== PDCD5 (Programmed cell death protein 5) in Macaca mulatta ==

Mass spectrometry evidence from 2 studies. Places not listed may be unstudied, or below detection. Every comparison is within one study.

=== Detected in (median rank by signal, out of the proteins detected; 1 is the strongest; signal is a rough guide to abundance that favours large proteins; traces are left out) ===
- ovary  rank 670 of 4400 (1 study)
- hippocampus  rank 850 of 5800 (1 study)
- thymus  rank 1000 of 6800 (1 study)
- uterus  rank 920 of 4800 (1 study)
- skin of back  rank 980 of 5300 (1 study)
- adrenal gland  rank 1200 of 7100 (1 study)
- aortic arch  rank 1000 of 4800 (1 study)
- carotid artery  rank 1000 of 4500 (1 study)
- pituitary gland  rank 1300 of 7200 (1 study)
- duodenum  rank 1200 of 5900 (1 study)
- skeletal muscle  rank 730 of 2000 (1 study)
- cecum  rank 1300 of 6500 (1 study)
- lung  rank 1400 of 6200 (1 study)
- hypothalamus  rank 1400 of 6100 (1 study)
- fallopian tube  rank 1500 of 6400 (1 study)
- stomach  rank 1500 of 6600 (1 study)
- superior temporal gyrus  rank 1500 of 6000 (1 study)
- spleen  rank 1700 of 6400 (1 study)
- liver  rank 1500 of 4900 (1 study)
- kidney  rank 1700 of 5900 (1 study)
- supramarginal gyrus  rank 1800 of 6200 (1 study)
- heart  rank 1400 of 3300 (1 study)
- thyroid gland  rank 1700 of 5000 (1 study)
- frontal pole  rank 2000 of 6000 (1 study)
- femoral artery  rank 1600 of 3500 (1 study)
- ileocecum  rank 2100 of 5300 (1 study)
- facial skin  rank 1800 of 3400 (1 study)
- femoral vein  rank 1800 of 3300 (1 study)
- pancreas  rank 2500 of 5300 (1 study)

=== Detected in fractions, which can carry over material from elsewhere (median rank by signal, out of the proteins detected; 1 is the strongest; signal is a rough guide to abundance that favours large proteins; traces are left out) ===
- prefrontal cortex, heat-stable fraction  rank 120 of 1200 (1 study)

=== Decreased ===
- ovary of female rhesus macaques; elderly (23-27 years) vs juvenile (3 years): 1.7-fold (n=4)